## N6-Acetyl-N6-hydroxylysine

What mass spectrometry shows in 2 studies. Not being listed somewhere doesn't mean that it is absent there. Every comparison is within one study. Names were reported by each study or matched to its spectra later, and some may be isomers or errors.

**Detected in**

macrophages (Mus musculus) — 1 study
cultured cells (Trypanosoma brucei brucei) — 1 study

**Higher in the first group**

cultured bloodstream-form Trypanosoma brucei brucei strain 427 cells; MIPS15 (1 µM, 5 h) vs DMSO: 2-fold (n=4)